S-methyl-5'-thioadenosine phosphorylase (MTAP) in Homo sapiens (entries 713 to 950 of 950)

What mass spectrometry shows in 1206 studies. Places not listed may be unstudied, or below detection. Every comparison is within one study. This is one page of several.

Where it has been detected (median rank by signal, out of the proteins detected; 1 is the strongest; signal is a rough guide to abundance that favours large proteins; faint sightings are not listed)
  placental villi (Homo sapiens with Zika virus) — no. 2200 of 3200 (1 study)
  craniopharyngioma — no. 2800 of 5300 (1 study)
  MIA PaCa-2 cells — no. 3300 of 6700 (2 studies, 2900 to 3600)
  Hs 578T cells — no. 3100 of 5800 (1 study)
  perirhinal cortex — no. 2800 of 4900 (1 study)
  Huh7 cells (Homo sapiens with MERS coronavirus) — no. 3400 of 6900 (1 study)
  K029A cells — no. 3400 of 6600 (1 study)
  pelvis bone marrow — no. 3200 of 5500 (1 study)
  vertebra bone marrow — no. 3200 of 5400 (1 study)
  ML-2 cells — no. 3400 of 5800 (1 study)
  soleus muscle — no. 3000 of 4700 (2 studies, 2000 to 4000)
  dentate gyrus — no. 3100 of 4900 (1 study)
  substantia nigra — no. 3200 of 5000 (2 studies, 2800 to 3600)
  MCF-7 cells — no. 4000 of 7800 (1 study)
  MCF7 and T47D cells — no. 4000 of 7400 (1 study)
  low-grade serous ovarian carcinoma cell lines — no. 3700 of 5500 (1 study)
  N/TERT-1 keratinocytes — no. 4500 of 6900 (1 study)
  1321N1 cells — no. 5700 of 11000 (1 study)
  K562 cells — no. 4700 of 7300 (3 studies, 2000 to 5000)
  Flp-In T-REx 293 cells — no. 5100 of 8300 (1 study)

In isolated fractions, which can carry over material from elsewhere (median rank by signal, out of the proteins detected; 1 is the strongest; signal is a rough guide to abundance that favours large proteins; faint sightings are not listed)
  RKO cells, culture medium — no. 81 of 2200 (1 study)
  HCT116 cells, cytoplasm — no. 120 of 3000 (2 studies, 89 to 150)
  HCT116 cells, culture medium — no. 160 of 2400 (2 studies, 140 to 170)
  H522 cells, culture medium — no. 110 of 1300 (1 study)
  COLO 205 cells, culture medium — no. 170 of 2200 (1 study)
  LS1034 cells, culture medium — no. 360 of 5700 (1 study)
  DOK cells, migrasomes — no. 230 of 2300 (1 study)
  HT-29 cells, culture medium — no. 240 of 2200 (1 study)
  IMR-90 cells, soluble fraction — no. 450 of 7100 (1 study)
  HCT116 cells, membranes — no. 340 of 3800 (1 study)
  1411H cells, culture medium — no. 180 of 990 (1 study)
  SUIT-2 cells, culture medium — no. 240 of 1900 (1 study)
  HPDE cells, culture medium — no. 260 of 2000 (1 study)
  LoVo cells, culture medium — no. 280 of 2100 (1 study)
  HCT116 cells, extracellular vesicles — no. 270 of 1800 (1 study)
  seminal plasma, extracellular vesicles — no. 360 of 2200 (1 study)
  JEG-3 cells, extracellular vesicles (Homo sapiens with Zika virus) — no. 310 of 1600 (1 study)
  HCT116 cells, nucleus — no. 480 of 3500 (1 study)
  U937 cells, culture medium — no. 380 of 2100 (1 study)
  DiFi cells, supermeres — no. 280 of 1100 (2 studies, 170 to 400)
  MHCC97L cells, culture medium — no. 290 of 1100 (1 study)
  glioblastoma cells, culture medium — no. 450 of 2300 (1 study)
  hippocampus, lysis buffer extract — no. 630 of 4300 (1 study)
  JEG-3 cells, extracellular vesicles — no. 400 of 1600 (1 study)
  fibroblasts, cytosol (Homo sapiens with Murine respirovirus) — no. 760 of 5900 (1 study)
  foreskin fibroblasts, cytoplasm — no. 760 of 5900 (1 study)
  fibroblasts, cytosol — no. 780 of 6100 (1 study)
  HUVEC, culture medium — no. 580 of 3100 (1 study)
  COLO 205 cells, extracellular vesicles — no. 480 of 2100 (1 study)
  angular gyrus, sarkosyl-insoluble fraction — no. 670 of 4000 (1 study)
  BLaER1 cells, chromatin — no. 730 of 4800 (1 study)
  HT-29 cells, extracellular vesicles — no. 560 of 2300 (1 study)
  keratinocytes, culture medium — no. 470 of 1600 (1 study)
  MOLM-14 cells, extracellular vesicles — no. 650 of 2800 (1 study)
  HEK293 cells, cytosol — no. 720 of 3500 (1 study)
  HNSCC cell lines, culture medium — no. 690 of 3000 (1 study)
  colorectal cancer organoids, culture medium — no. 780 of 3700 (1 study)
  BEAS-2B cells, cytoplasm — no. 820 of 3800 (1 study)
  pancreatic stellate cells, culture medium — no. 630 of 2100 (1 study)
  nasal epithelial cells, mucus — no. 890 of 4000 (1 study)
  SW480 cells, culture medium — no. 860 of 3700 (2 studies, 620 to 1100)
  MEG-01 cells, secretome — no. 700 of 2300 (1 study)
  KM12L4a cells, culture medium — no. 760 of 2700 (1 study)
  HEK293F cells, cytosol — no. 790 of 2900 (1 study)
  bronchial epithelial cells, mucus — no. 940 of 4000 (1 study)
  iPSC-derived astrocytes, extracellular vesicles — no. 900 of 3600 (1 study)
  neuroblastoma xenograft, plasma membrane — no. 1000 of 4500 (1 study)
  hippocampus, RIPA buffer extract — no. 980 of 4200 (1 study)
  HEK293 cells, soluble fraction — no. 1000 of 4300 (1 study)
  iPSC-derived astrocytes, extracellular vesicles (Homo sapiens with JC polyomavirus) — no. 960 of 3600 (1 study)
  pancreatic ductal adenocarcinoma cells, secretome — no. 890 of 3100 (1 study)
  LNCaP cells, extracellular vesicles — no. 1000 of 3800 (1 study)
  amniotic fluid, extracellular vesicles — no. 1000 of 4100 (2 studies, 960 to 1100)
  colorectal cancer cell lines, culture medium — no. 1100 of 4100 (1 study)
  NLF cells, plasma membrane — no. 1100 of 4300 (1 study)
  HBEC34-KT cells, culture medium — no. 1200 of 5000 (1 study)
  kidney organoids, cellular fraction — no. 1100 of 4100 (1 study)
  naive pluripotent stem cells, chromatin — no. 1300 of 5600 (1 study)
  HEK293T cells, microsomes — no. 1400 of 5600 (1 study)
  HEK293F cells, cytoplasm — no. 1500 of 5700 (1 study)
  engineered vascular tissue, soluble extract — no. 1800 of 8100 (1 study)
  NB-EBC1 cells, plasma membrane — no. 1400 of 5000 (1 study)
  LAPC-4 cells, extracellular vesicles — no. 1500 of 5600 (1 study)

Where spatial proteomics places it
  cytosol — U2OS cells, Flp-In 293 cells, HEK293 cells, SGBS adipocytes, SGBS preadipocytes, iNeurons, iPSC-CMs, CFBE41o- cells
  cytoplasm — MRC-5 cells, liver

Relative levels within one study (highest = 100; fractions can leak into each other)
  HCC70 cells 100, BT-549 cells 76, HCC1569 cells 74, HCC1937 cells 70, down to LCC2 cells 30
  HCC2157 cells 100, HCC1599 cells 63, BT-549 cells 61, HCC1937 cells 51, down to MDA-MB-231 cells 29
  induced pluripotent stem cells 100, neural progenitor cells 55, cortical neurons 15
  RKO cells 100, HT-29 cells 61, induced pluripotent stem cells 30
  A-498 cells 100, ECRF24 cells 89, Caki-1 cells 41, Caki-2 cells 32
  HCC1937 cells 100, BT-20 cells 86, T47D cells 41, MDA-MB-415 cells 31, down to MCF7 cells 2
  ME-1 cells 100, SKM-1 cells 86, MM1 cells 80, MM6 cells 74, down to RS4;11 cells 2
  A375 cells 100, SK-MEL-1 cells 12, RPMI-7951 cells 9, G-361 cells 9, down to SH-4 cells 1
  COG-LL-355h cells 100, SEM cells 96, ALL-PO cells 90, DND-41 cells 77, down to LC4-1 cells 22
  COR-L24 cells 100, TT cells 68, KYSE-270 cells 62
  NUGC cells 100, HFE cells 35
  adipocytes 100, white adipose tissue 52, stromal vascular fraction 46
  HCT116 cells 100, RPE1 cells 52, U2OS cells 30, HEK293T cells 25
  SNU-182 cells 100, Hep3B cells 57, HepG2 cells 50, HLE cells 42, down to SNU-387 cells 1
  SK-MEL-2 cells 100, A431 cells 72, SK-MEL-147 cells 47, NCI-H2030 cells 30, down to NCI-H1975 cells 23
  colorectal cancer cell lines culture medium 100, lung cancer cell lines culture medium 80, cancer-associated fibroblasts culture medium 76, pancreatic cancer cell lines culture medium 36
  Panc 10.05 cells 100, HPAC cells 97, AsPC-1 cells 39, SW1990 cells 23
  RKO cells 100, HepG2 cells 61, GAMG cells 43, LNCaP cells 35, down to MCF7 cells 1
  NCI-H1975 cells culture medium 100, NCI-H23 cells culture medium 54, NCI-H1437 cells culture medium 16
  NLF cells 100, NBL-S cells 60, SH-SY5Y cells 43
  ES-2 cells 100, NIH:OVCAR-3 cells 55, KURAMOCHI cells 46, SK-OV-3 cells 35, down to OVSAHO cells 22
  red blood cells 100, reticulocytes 33, bone marrow reticulocytes 22
  fractions of neural stem cells: cytosol 100, whole 81, nucleus 18
  MOLM-16 cells 100, K562 cells 19
  BT-549 cells 100, MCF10A cells 3, MDA-MB-231 cells 2
  fractions of MDA-MB-231 cells: large extracellular vesicles 100, small extracellular vesicles 78, motile vesicles 35, blebbisomes 5

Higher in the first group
  PeS-9 (4 µM, 48 h) vs DMSO vehicle, in human 22Rv1 prostate cancer cells: 1.8× (n=3)
  BT-549 triple-negative breast cancer cells vs non-tumorigenic MCF-10A cells, in human BT-549 breast cancer cells vs human MCF-10A breast epithelial cells: 38× (n=9)
  SARS-CoV-2 infection (24 h) vs mock, in human Calu-3 cells: 2.5× (n=3)
  day 43 vs day 0 of differentiation, in human cerebral organoids derived from stem cells: 1.6× (n=4)
  day 70 vs day 0 of differentiation, in human cerebral organoids derived from stem cells: 1.6× (n=4)
  day 120 vs day 0 of differentiation, in human cerebral organoids derived from stem cells: 1.5× (n=4)
  90 days of differentiation vs undifferentiated stem cells, in human neocortex-derived neuroepithelial stem cell cultures: 1.5× (n=3)
  DAP5 shRNA knockdown vs non-targeting shRNA, in human H9 embryonic stem cells grown on Matrigel after passage on mouse feeder fibroblasts: 1.6× (n=4)
  HNF4A DNA-binding domain deletion vs wild type, at day 9, in hepatic progenitor cells (day 9 of differentiation) derived from human embryonic stem cells: 1.7× (n=4)
  HNF4A DNA-binding domain deletion vs wild type, at day 16, in immature hepatocytes (day 16 of differentiation) derived from human embryonic stem cells: 2.3× (n=4)
  FAM134A/B/C triple knockout vs wild type, in day-12 induced neurons derived from human H9 embryonic stem cells: 1.6× (n=3)
  FAM134A/B/C and TEX264 quadruple knockout vs wild type, in day-12 induced neurons derived from human H9 embryonic stem cells: 1.4× (n=3)
  FAM134A/B/C, TEX264 and CCPG1 quintuple knockout vs wild type, in day-12 induced neurons derived from human H9 embryonic stem cells: 2.1× (n=3)
  CCPG1 loss added to FAM134A/B/C and TEX264 quadruple knockout (quintuple vs quadruple knockout), in day-12 induced neurons derived from human H9 embryonic stem cells: 1.5× (n=3)
  ATG12 knockout vs wild type, in day-12 induced neurons derived from human H9 embryonic stem cells: 2.5× (n=3)
  chronic BRAF-inhibitor resistant vs parental, both DMSO-treated, in human K029A melanoma cells: 3.2× (n=3)
  imatinib-resistant ImR vs parental K562, both drug-free, in human K562 chronic myeloid leukemia cells and their imatinib-resistant derivative ImR: 2.3× (n=4)
  day 34 vs day 22 of differentiation, in kidney organoids differentiated from human induced pluripotent stem cells: 1.6× (n=3)
  TGF-β1 (10 days) vs untreated, in human MCF10A cells: 1.3× (n=2)
  5 uM brequinar (7 days) vs DMSO, in human PaTu-8902 pancreatic cancer cells: 1.3× (n=3)
  erythrocytes vs circulating reticulocytes, in human erythrocytes isolated from peripheral blood vs human circulating reticulocytes isolated from peripheral blood: 3.1× (n=4)
  differentiation for 10 days vs undifferentiated, wild type, in human SH-SY5Y neuroblastoma cells: 1.7× (n=3)
  abrocitinib 4 weeks vs before treatment, lesional skin, in skin tape strips from adults with moderate-to-severe atopic dermatitis, abrocitinib arm: 2× (n=11)
  postoperative leakage vs no leakage, day 1 after surgery, in postoperative abdominal drain fluid from patients after pancreatic surgery: 1.6× (n=14)
  SW620 vs SW480 cells, in human SW620 colorectal adenocarcinoma cells vs human SW480 colorectal adenocarcinoma cells: 1.5× (n=3)
  early-onset Alzheimer's disease vs age-matched cognitively unimpaired younger controls, in post-mortem middle temporal lobe grey matter from human donors: 3.4× (n=11)
  late-onset Alzheimer's disease vs age-matched cognitively unimpaired older controls, in post-mortem middle temporal lobe grey matter from human donors: 1.7× (n=31)
  hypospermatogenesis vs obstructive azoospermia with normal spermatogenesis, in formalin-fixed paraffin-embedded testis biopsies from men with azoospermia: 6.7× (n=9)
  Sertoli cell only syndrome vs obstructive azoospermia with normal spermatogenesis, in formalin-fixed paraffin-embedded testis biopsies from men with azoospermia: 9.8× (n=9)
  reconditioning with whole blood vs decellularized, in tissue-engineered human veins: 3.5× (n=15)

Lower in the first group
  22Rv1 prostate cancer cells vs benign RWPE-1 cells, both in MEM, in human 22Rv1 prostate cancer cells vs human RWPE-1 benign prostate epithelial cells: 1.7× (n=3)
  term vs second trimester gestation, in extracellular vesicles isolated from human amniotic fluid: 3.4× (n=6)
  EBV infection (28 days) vs uninfected, in primary B cells isolated from human peripheral blood and cultured: 1.7× (n=3)
  bone marrow (immature) reticulocytes vs circulating reticulocytes, in human bone marrow reticulocytes vs human circulating reticulocytes isolated from peripheral blood: 1.5× (n=4)
  96 h after BCR stimulation vs before stimulation, in primary chronic lymphocytic leukemia B cells from peripheral blood of patients, cultured ex vivo: 1.6× (n=6)
  neurons vs neural progenitor cells, in cortical neurons differentiated from human induced pluripotent stem cells vs neural progenitor cells differentiated from human induced pluripotent stem cells: 3.5× (n=6)
  cortical organoids (IDMA medium) vs undifferentiated iPSCs, in 10-week cortical organoids differentiated from human induced pluripotent stem cells vs human induced pluripotent stem cells (UCLiOO017-A-1 line): 2.9× (n=3)
  cortical organoids (BrainPhys medium) vs undifferentiated iPSCs, in 10-week cortical organoids differentiated from human induced pluripotent stem cells vs human induced pluripotent stem cells (UCLiOO017-A-1 line): 5.2× (n=3)
  embryoid bodies vs iPSCs, in embryoid bodies differentiated from human hi12 iPSCs vs human hi12 induced pluripotent stem cells: 1.6× (n=3)
  day 12 of hepatogenic differentiation vs day 0 undifferentiated, in human induced pluripotent stem cells undergoing hepatogenic differentiation: 2.2× (n=4)
  day 12 of HC3X differentiation vs day 0 undifferentiated, in human induced pluripotent stem cells undergoing hepatogenic differentiation: 2.5× (n=4)
  day 20 of HC3X differentiation vs day 0 undifferentiated, in human induced pluripotent stem cells undergoing hepatogenic differentiation: 2.6× (n=4)
  MG132 (from 2 h after infection) vs no MG132, in vaccinia virus infection at 12 h, in human HFFF-TERT fibroblasts: 1.4× (n=3)
  induced hepatocytes vs iPSCs, both control, in induced hepatocytes differentiated from human iPSCs in culture vs human induced pluripotent stem cells: 2.3× (n=5)
  Ngn2-induced neurons (18 days) vs hiPSCs, in human hiPSC-derived Ngn2-induced neurons vs human hiPSCs: 2.3× (n=2)
  day 2 vs day 0 of neuronal differentiation, in H9 human embryonic stem cells differentiating into induced neurons by NGN2 induction: 1.4× (n=2)
  day 4 vs day 0 of neuronal differentiation, in H9 human embryonic stem cells differentiating into induced neurons by NGN2 induction: 1.6× (n=2)
  day 6 vs day 0 of neuronal differentiation, in H9 human embryonic stem cells differentiating into induced neurons by NGN2 induction: 1.5× (n=2)
  day 12 vs day 0 of neuronal differentiation, in H9 human embryonic stem cells differentiating into induced neurons by NGN2 induction: 1.3× (n=2)
  9 days of differentiation vs undifferentiated iPSCs, in human iPSC-derived NGN2-induced glial-free excitatory neurons (igNeurons) differentiated from iPSCs: 2.1× (n=3)
  day 40 neurons vs undifferentiated iPSCs, in human iPSC-derived NGN2-induced glial-free excitatory neurons (igNeurons) differentiated from iPSCs: 6.7× (n=3)
  day 14 of neuronal induction vs undifferentiated iPSCs, in human iPSC-derived cells carrying doxycycline-inducible NGN2, cultured feeder-free: 2× (n=3)
  aneurysm tissue without thrombus vs control aorta, in infrarenal abdominal aorta tissue from human adults: 2.3× (n=5)
  day 60 vs day 5 of maturation, wild type, in human iPSC-derived cardiomyocytes: 6.6× (n=3)
  day 60 vs day 5 of maturation, cTnC D65A mutant, in human iPSC-derived cardiomyocytes: 3.4× (n=3)
  day 7 of neuronal differentiation vs undifferentiated iPSCs, in human KOLF2.1J iPSCs differentiated into neurons in culture: 1.7× (n=5)
  day 14 of neuronal differentiation vs undifferentiated iPSCs, in human KOLF2.1J iPSCs differentiated into neurons in culture: 1.5× (n=5)
  day 5 vs day 0 of doxycycline-induced NGN3 differentiation, in human NGN3-inducible iPSC-derived neurons (NGN3m line) differentiated in culture: 2.1× (n=3)
  day 5 vs day 3 of doxycycline-induced NGN3 differentiation, in human NGN3-inducible iPSC-derived neurons (NGN3m line) differentiated in culture: 1.9× (n=3)
  day 7 of differentiation vs day 0 iPSCs, in human Ff-I01 iPSCs differentiated into hepatocyte-like cells in 2D culture: 1.7× (n=3)
  day 9 of differentiation vs day 0 iPSCs, in human Ff-I01 iPSCs differentiated into hepatocyte-like cells in 2D culture: 1.6× (n=3)
  day 11 of differentiation vs day 0 iPSCs, in human Ff-I01 iPSCs differentiated into hepatocyte-like cells in 2D culture: 2× (n=3)
  day 13 of differentiation vs day 0 iPSCs, in human Ff-I01 iPSCs differentiated into hepatocyte-like cells in 2D culture: 2.5× (n=3); this study has 2 more such comparisons
  differentiation day 3 (72 h) vs proliferating myoblasts (day -1), in immortalized human KM155C25 skeletal muscle satellite cells: 1.3× (n=3)
  differentiation day 4 (96 h) vs proliferating myoblasts (day -1), in immortalized human KM155C25 skeletal muscle satellite cells: 1.4× (n=3)
  hepatocellular carcinoma tumor vs adjacent non-tumor tissue, in liver tissue from patients with hepatocellular carcinoma: 1.8× (n=124)
  lung adenocarcinoma vs matched adjacent normal lung, in surgically resected lung tissue from lung adenocarcinoma patients: 5.2× (n=22)
  ONECUT2 induction with doxycycline vs uninduced, in human NCI-H510 small cell lung cancer cells with doxycycline-inducible ONECUT2: 1.5× (n=4)
  neural progenitor cells vs pluripotent stem cells, in neural progenitor cells differentiated from human induced pluripotent stem cells vs human induced pluripotent stem cells: 1.7× (n=6)
  day 21 neural stem cells vs day 0 iPSCs, in 3D neural stem cell spheroids derived from human SBAD2 iPSCs by neural induction vs human SBAD2 induced pluripotent stem cells: 1.7× (n=5)
  radioresistant OE33R vs parental radiosensitive OE33P, in human OE33 oesophageal adenocarcinoma cells: 1.7× (n=4)
  long-term zinc treatment vs untreated, in human PC-3 prostate cancer cells: 1.6× (n=3)
  day 18 vs day 0 of neuronal induction, 2D culture, in human ReNcell neural stem cells differentiated into neurons: 1.4× (n=2)
  day 8 vs day 0 of neuronal induction, 3D culture, in human ReNcell neural stem cells differentiated into neurons: 1.7× (n=2)
  day 18 vs day 0 of neuronal induction, 3D culture, in human ReNcell neural stem cells differentiated into neurons: 2× (n=2)
  differentiated vs undifferentiated, wild type, in human SH-SY5Y neuroblastoma cells: 2.2× (n=3)
  retinoic acid in 10% FBS for 6 days vs undifferentiated, in human SH-SY5Y neuroblastoma cells: 1.8× (n=3)
  oxaliplatin vs untreated, both with OGT knockdown, in human SW620 colorectal cancer cells: 1.9× (n=3)
  300 nM violacein (24 h) vs DMSO vehicle, in human T24 bladder cancer cells: 1.6× (n=5)
  temozolomide for 6 days vs untreated, in human U251 glioblastoma cells under continuous temozolomide treatment: 1.6× (n=5)

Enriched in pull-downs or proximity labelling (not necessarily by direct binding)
  CLN3-HA pull-down under starvation vs control pull-down, in anti-HA immunoprecipitates from human ARPE19 cells with doxycycline-inducible CLN3-HA: 4.4× (n=3)
  anti-FLAG (FLAG-TCF7L1) pull-down vs IgG control, in chromatin immunoprecipitates from doxycycline-induced human H9-TCF7L1 embryonic stem cells: quantified only in FLAG-TCF7L1 (n=3)
  HUWE1 pull-down vs IgG control, parental cells, in immunoprecipitates from parental human HCT116 cells: quantified only in Parental HUWE1 IP (n=3)
  HUWE1 pull-down vs IgG control, HUWE1-WT cells, in immunoprecipitates from human HCT116 cells with the wild-type HUWE1 cysteine re-introduced at the endogenous locus: quantified only in WT HUWE1 IP (n=3)
  alkyne probe ABP865 pull-down vs DMSO, in streptavidin pull-downs of probe-labelled HEK293 cell lysate: quantified only in Probe ABP865 (n=3)
  Ap3A photoaffinity probe with UV vs beads only, in streptavidin pull-downs from human HEK293T cell lysate: quantified only in Ap3A probe (n=3)
  Ap3A photoaffinity probe vs control compound con-1, in streptavidin pull-downs from human HEK293T cell lysate: quantified only in Ap3A probe (n=3)
  1 µM XO44 probe vs no probe (DMSO only), in XO44 probe pull-downs from human MV4-11 cells: 2.6× (n=2)
  OB-b3 probe (1 µM) vs null probe (20 µM), in biotin-azide Neutravidin pull-downs of photo-crosslinked probe-labelled proteins from human SJSA-1 cells: quantified only in OB-b3 probe (n=4)

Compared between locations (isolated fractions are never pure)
  primary adipocytes vs stromal vascular fraction, in Homo sapiens: 1.8× higher (n=7)
  density fraction 4 (endo-lysosomal-enriched EVs) vs fraction 1 (plasma membrane-enriched EVs), in extracellular vesicles isolated by density gradient from postmortem brain tissue of individuals with Alzheimer's disease: 1.7× lower (n=8)
  immune-enriched vs tumor-enriched cellular neighborhood, in archival FFPE triple-negative breast cancer tissue, laser-microdissected cellular neighborhoods: 1.9× lower (n=4)
  CAF secretome vs colorectal cancer cell secretome, in Homo sapiens culture medium: 1.4× lower (n=9)
  nucleus vs cytosol, resting cells, in Homo sapiens CD4+ T cells: 3.5× lower (n=3)
  membrane/organelle fraction vs cytosol, resting cells, in Homo sapiens CD4+ T cells: 3.1× lower (n=3)
  isolated cerebral vessels vs bulk cortical tissue, in cortical brain tissue of healthy adult humans: 4.1× lower (n=4)
  nucleus vs cytoplasm in mock-infected cells, in Homo sapiens cultured cells: 5.3× lower (n=4)
  supermeres vs extracellular vesicle pellet, 2D culture, in conditioned medium of human DiFi colorectal cancer cells: 2.7× higher (n=3)
  exomeres vs extracellular vesicle pellet, 3D culture, in conditioned medium of human DiFi colorectal cancer cells: 2.2× lower (n=3)
  supermeres vs extracellular vesicle pellet, 3D culture, in conditioned medium of human DiFi colorectal cancer cells: 4.7× lower (n=3)
  FOXJ1-positive vs FOXJ1-negative epithelium, in laser-microdissected epithelial cells from human fallopian tube lesions and high-grade serous carcinoma: 1.9× lower (n=25)
  fibroblasts vs embryonic stem cells, in Homo sapiens: 2.8× lower (n=3)
  nuclear vs cytoplasmic fraction, mock-infected, in Homo sapiens foreskin fibroblasts: 6.4× lower (n=3)
  HCT116 vs HCT15 cells, both with BSA vehicle, in Homo sapiens: 2.5× higher (n=6)
  nuclear fraction vs cytoplasmic fraction, in Homo sapiens HEK293F cells: 5.5× lower (n=4)
  HepG2 cells vs PH5CH hepatocytes, in Homo sapiens: 1.5× higher (n=3)
  HT-29 cells vs iPSCs, in Homo sapiens: 2× higher (n=3)
  hiPS cells vs HEK293 cells, both carrying inducible KRAB-dCas9, in Homo sapiens: 2.3× higher (n=3)
  neurites vs somata, wild-type ZNF804A, in Homo sapiens iPSC-derived cortical neurons: 3.4× higher (n=5)
  KURAMOCHI vs OVSAHO cells, in Homo sapiens: 1.9× higher (n=6)
  KURAMOCHI vs CAOV3 cells, in Homo sapiens: 1.6× higher (n=6)
  MCF-7 vs HEK293 cells, in Homo sapiens: 8.5× lower (n=3)
  MoVes vs small EVs, in extracellular vesicles from human MDA-MB-231 breast cancer cells: 2× lower (n=3)
  nucleus vs whole cell input, in human neural stem cells: 3.5× lower (n=4)
  nucleus vs cytosol, in human neural stem cells: 4.9× lower (n=4)
  hSYN1::dTomato+ neurons vs SOX2::EGFP+ progenitors at day 60, in Homo sapiens: 1.4× lower (n=3)
  hSYN1::dTomato+ neurons vs SOX2::EGFP+ progenitors at day 90, in Homo sapiens: 1.6× lower (n=3)
  hSYN1::dTomato+ neurons vs SOX2::EGFP+ progenitors at day 120, in Homo sapiens: 1.5× lower (n=3)
  islets vs exocrine tissue, non-pregnant, in Homo sapiens: 1.6× lower (n=6)
  PC3 vs 22RV1 cells, both vehicle controls in full medium, in Homo sapiens: 2.1× higher (n=2)
  red blood cells vs dermal interstitial fluid, in Homo sapiens: 9.7× higher (n=5)
  RKO cells vs iPSCs, in Homo sapiens: 3.2× higher (n=3)
  SCC-25 cells vs HSC-6 cells, in Homo sapiens: 2× lower (n=3)
  large extracellular vesicles vs cell lysate, in human SW620 colorectal cancer cells: 1.6× higher (n=3)
  extruded nanovesicles vs whole cell lysate, in Homo sapiens trophectoderm stem cells: 4.5× lower (n=5)

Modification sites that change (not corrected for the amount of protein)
  K32 acetylation (Q13126): MS-275 (3 µM, 24 h) vs untreated, in human HAP1 cells: 1.3× higher (n=3)